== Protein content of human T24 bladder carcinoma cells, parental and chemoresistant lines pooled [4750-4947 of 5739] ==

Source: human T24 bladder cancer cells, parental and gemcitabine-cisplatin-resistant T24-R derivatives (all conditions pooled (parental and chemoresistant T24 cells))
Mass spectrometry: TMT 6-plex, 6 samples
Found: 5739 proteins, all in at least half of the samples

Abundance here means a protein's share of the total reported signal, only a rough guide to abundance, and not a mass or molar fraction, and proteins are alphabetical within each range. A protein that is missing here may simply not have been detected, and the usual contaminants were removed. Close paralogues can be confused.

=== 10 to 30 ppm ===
Calretinin (A0A140VK08); Phosphoinositide phospholipase C (A8K8F9); cDNA FLJ77771, highly similar to Homo sapiens replication initiator 1, mRNA (A8K9F5); Abl interactor 2 (ABI2); Beta-actin-like protein 2 (ACTBL2); Dol-P-Glc:Glc(2)Man(9)GlcNAc(2)-PP-Dol alpha-1,2-glucosyltransferase (ALG10); AP-4 complex subunit epsilon-1 (AP4E1); Rho GTPase-activating protein 27 (ARHGAP27); ARHGEF11 (ARHGEF11); AT-rich interactive domain-containing protein 1B (ARID1B); Histone chaperone ASF1A (ASF1A); Asparagine synthetase domain-containing protein 1 (ASNSD1); V-type proton ATPase subunit F (ATP6V1F); Serine/threonine-protein kinase ATR (ATR).
Ubiquitinyl hydrolase 1 (ATXN3); cDNA, FLJ92076, Homo sapiens likely ortholog of mouse hypoxia induced gene 1(HIG1), mRNA (B2R4G1); cDNA, FLJ92227, highly similar to Homo sapiens ribosomal protein L36a-like (RPL36AL), mRNA (B2R4V2); cDNA, FLJ92633, highly similar to Homo sapiens CCAAT-box-binding transcription factor (CBF2), mRNA (B2R5U7); cDNA, FLJ94931, highly similar to Homo sapiens zinc finger protein 148 (pHZ-52) (ZNF148), mRNA (B2RAI2); cDNA, FLJ95496, highly similar to Homo sapiens adenosine deaminase, tRNA-specific 1 (ADAT1), mRNA (B2RBG6); Trimethylguanosine synthase (B2RBJ7); Zinc finger protein 830 (B2RDT9); cDNA, FLJ96811, highly similar to Homo sapiens G patch domain containing 1 (GPATC1), mRNA (B2RDX4); cDNA FLJ32394 fis, clone SKMUS2000078, highly similar to Very-long-chain specific acyl-CoA dehydrogenase, mitochondrial (B3KPX1); cDNA FLJ90233 fis, clone NT2RM2000514, highly similar to F-box only protein 21 (B3KQC8); cDNA FLJ61235, weakly similar to WD repeat protein YBL104C (B4DGE7); cDNA FLJ56828, highly similar to Adapter-relatedprotein complex 1 beta-1 subunit (B4DS79); cDNA FLJ57640, highly similar to Serpin B5 (B4DWS9).
Spindle assembly abnormal protein 6 homolog (B4DYM7); Sodium/potassium-transporting ATPase subunit alpha (B7Z3V1); cDNA FLJ54723, highly similar to Poly (ADP-ribose) polymerase 9 (B7Z5L6); cAMP-dependent protein kinase (B7ZA00); Transcription regulator protein BACH1 (BACH1); BMP-2-inducible protein kinase (BMP2K); Arkadia (RNF111) N-terminal like PKA signaling regulator 2N (C18orf25); Chromosome 19 open reading frame 2 (C19orf2); C1GALT1-specific chaperone 1 (C1GALT1C1); UPF0461 protein C5orf24 (C5orf24); Caspase activity and apoptosis inhibitor 1 (CAAP1); Splicing factor Cactin (CACTIN); Caspase recruitment domain-containing protein 11 (CARD11); Coiled-coil domain containing 41, isoform CRA_b (CCDC41).
Coiled-coil domain-containing protein 71L (CCDC71L); Cyclin-dependent kinase 13 (CDK13); Cyclin-dependent kinase 2-associated protein 1 (CDK2AP1); Chromodomain Y-like protein (CDYL); Centromere protein V (CENPV); Coiled-coil-helix-coiled-coil-helix domain containing 8, isoform CRA_a (CHCHD8); Carbohydrate sulfotransferase 3 (CHST3); Protein CLEC16A (CLEC16A); CB1 cannabinoid receptor-interacting protein 1 (CNRIP1); Cytochrome c oxidase assembly factor 5 (COA5); Cordon-bleu protein-like 1 (COBLL1); Collagen alpha-1(XII) chain (COL12A1); Coatomer subunit zeta-2 (COPZ2); Protein cereblon (CRBN).
Cysteine-rich protein 1 (CRIP1); Cold shock domain protein A, isoform CRA_b (CSDA); Casein kinase I isoform delta (CSNK1D); Non-specific serine/threonine protein kinase (CSNK1G3); Pre-mRNA-splicing factor CWC25 homolog (CWC25); Cytohesin-2 (CYTH2); Dystroglycan 1 (DAG1); DDB1- and CUL4-associated factor 6 (DCAF6); Triacylglycerol hydrolase DDHD2 (DDHD2); Sphingolipid delta(4)-desaturase DES1 (DEGS1); Dolichyldiphosphatase 1 (DOLPP1); Dysbindin (DTNBP1); Eukaryotic translation initiation factor 3 subunit I (EIF3I); DNA repair endonuclease XPF (ERCC4).
Fatty acid desaturase 3 (FADS3); Protein NOXP20 (FAM114A1); Protein FAM162A (FAM162A); FAST kinase domain-containing protein 1, mitochondrial (FASTKD1); Protein fem-1 homolog B (FEM1B); FGD4 (FGD4); Fructosamine-3-kinase (FN3K); Lysosomal alpha-glucosidase (GAA); D-glucuronyl C5-epimerase (GLCE); Geminin (GMNN); GrpE protein homolog 2, mitochondrial (GRPEL2); Histone deacetylase 3 (HDAC3); Probable helicase with zinc finger domain (HELZ); Hect (Homologous to the E6-AP (UBE3A) carboxyl terminus) domain and RCC1 (CHC1)-like domain (RLD) 1, isoform CRA_b (HERC1).
Holliday junction recognition protein (HJURP); Heterogeneous nuclear ribonucleoprotein A1-like 3 (HNRNPA1L3); Checkpoint protein HUS1 (HUS1); IFT74 protein (IFT74); MICOS complex subunit MIC60 (IMMT); Protein IMPACT (IMPACT); IQ motif and SEC7 domain-containing protein 1 (IQSEC1); Iron-responsive element-binding protein 2 (IREB2); Beta actin (K4ENJ5); Katanin p60 ATPase-containing subunit A1 (KATNA1); Protein KHNYN (KHNYN); Kinesin-like protein (KIF18B); Ligand-dependent corepressor (LCOR); Homolog of mouse LGP1, isoform CRA_a (LGP1).
LIM domain-containing protein 2 (LIMD2); Lysophospholipase-like protein 1 (LYPLAL1); Leucine zipper putative tumor suppressor 2 (LZTS2); Membrane-associated guanylate kinase, WW and PDZ domain-containing protein 3 (MAGI3); Mitochondrial assembly of ribosomal large subunit protein 1 (MALSU1); Male-enhanced antigen 1 (MEA1); Mediator of RNA polymerase II transcription subunit 13 (MED13); Menin (MEN1); MIT domain-containing protein 1 (MITD1); Cobalamin trafficking protein CblD (MMADHC); Mitochondrial ribosomal protein L42, isoform CRA_b (MRPL42); Small ribosomal subunit protein bS21m (MRPS21); Metastasis-associated protein MTA3 (MTA3); Mitochondrial ribosome-associated GTPase 2 (MTG2).
NGFI-A-binding protein 2 (NAB2); Nck-associated protein 5-like (NCKAP5L); NCK-interacting protein with SH3 domain (NCKIPSD); NADH dehydrogenase [ubiquinone] 1 alpha subcomplex subunit 2 (NDUFA2); NADH dehydrogenase [ubiquinone] 1 beta subcomplex subunit 3 (NDUFB3); NADH dehydrogenase [ubiquinone] 1 beta subcomplex subunit 9 (NDUFB9); Nuclear factor-related to kappa-B-binding protein (NFRKB); Transcriptional repressor NF-X1 (NFX1); Non-homologous end-joining factor 1 (NHEJ1); NOP protein chaperone 1 (NOPCHAP1); Histone-lysine N-methyltransferase NSD3 (NSD3); Bis(5'-nucleosyl)-tetraphosphatase [asymmetrical] (NUDT2); Poly(RC) binding protein 4, isoform CRA_c (PCBP4); PHD finger protein 19 (PHF19).
Phosphorylase b kinase regulatory subunit alpha, liver isoform (PHKA2); Phosphatidylinositol 4,5-bisphosphate 3-kinase catalytic subunit alpha isoform (PIK3CA); DNA-directed RNA polymerases I, II, and III subunit RPABC5 (POLR2L); Protein phosphatase 1 regulatory subunit 12C (PPP1R12C); Lysosomal Pro-X carboxypeptidase (PRCP); Serine/threonine-protein kinase (PRKD1); Protein arginine N-methyltransferase 9 (PRMT9); Serine/threonine-protein phosphatase 2A activator (PTPA); RBR-type E3 ubiquitin transferase (Q53ET9); Pyridoxal 5'-phosphate synthase (Q53FP0); Dipeptidyl peptidase 3 (Q53GT4); cDNA FLJ14963 fis, clone PLACE4000522, weakly similar to NEUROGENIC LOCUS NOTCH PROTEIN (Q96JU8); cDNA FLJ12385 fis, clone MAMMA1002619, weakly similar to PROBABLE UBIQUITIN CARBOXYL-TERMINAL HYDROLASE K02C4.3 (Q9HA22); Sulfhydryl oxidase 1 (QSOX1).
Coiled-coil domain-containing protein R3HCC1L (R3HCC1L); Ras-related protein Rab-6B (RAB6B); Ran guanine nucleotide release factor (RANGRF); Ras association (RalGDS/AF-6) domain family 7, isoform CRA_a (RASSF7); RanBP-type and C3HC4-type zinc finger-containing protein 1 (RBCK1); RNA-binding protein 41 (RBM41); ATP-dependent DNA helicase (RECQL5); Transcription factor RelB (RELB); RELT-like protein 1 (RELL1); Rho-related GTP-binding protein RhoB (RHOB); Mitochondrial Rho GTPase (RHOT1); RAB7A-interacting MON1-CCZ1 complex subunit 1 (RIMOC1); E3 ubiquitin-protein transferase RMND5A (RMND5A); RING-type E3 ubiquitin transferase (RNF126).
mRNA-capping enzyme (RNGTT); Large ribosomal subunit protein uL24 (RPL26); Ribonuclease P protein subunit p38 (RPP38); Mitochondrial mRNA pseudouridine synthase RPUSD3 (RPUSD3); Reticulon (RTN4); Protein Smaug homolog 1 (SAMD4A); Myotubularin-related protein 5 (SBF1); Succinate dehydrogenase cytochrome b560 subunit, mitochondrial (SDHC); Histone-lysine N-methyltransferase SETDB1 (SETDB1); Natural resistance-associated macrophage protein 2 (SLC11A2); SLC39A1 protein (SLC39A1); Choline transporter-like protein 1 (SLC44A1); Anion exchange protein (SLC4A7); Transporter (SLC6A6).
Sodium/calcium exchanger 1 (SLC8A1); SWI/SNF-related matrix-associated actin-dependent regulator of chromatin subfamily A member 2 (SMARCA2); Nonsense-mediated mRNA decay factor SMG7 (SMG7); Sorting nexin-16 (SNX16); Protein Spindly (SPDL1); Serine arginine-rich pre-mRNA splicing factor SR-A1, isoform CRA_a (SR-A1); START domain containing 13, isoform CRA_a (STARD13); Syntaxin-18 (STX18); Small ubiquitin-related modifier 3 (SUMO3); SURF1-like protein (SURF1); Switch-associated protein 70 (SWAP70); Synaptogyrin-1 (SYNGR1); SUZ RNA-binding domain-containing (SZRD1); RISC-loading complex subunit TARBP2 (TARBP2).
TATA box-binding protein-like 1 (TBPL1); T-complex protein 11-like protein 1 (TCP11L1); Testis-expressed protein 30 (TEX30); TERF1-interacting nuclear factor 2 (TINF2); Mitochondrial import receptor subunit TOM6 homolog (TOMM6); TraB domain-containing protein (TRABD); Translocating chain-associated membrane protein (TRAM1); tRNA (adenine(58)-N(1))-methyltransferase (TRMT61A); Tubulin beta-2A chain (TUBB2A); Ubiquitin-conjugating enzyme E2 D1 (UBE2D1); Ubiquitin-conjugating enzyme E2 E2 (UBE2E2); Ubiquitin carboxyl-terminal hydrolase 16 (USP16); WD repeat domain-containing protein 83 (WDR83); WASP homolog-associated protein with actin, membranes and microtubules (WHAMM).
Solute carrier family 53 member 1 (XPR1); Zinc finger CCHC domain-containing protein 3 (ZCCHC3).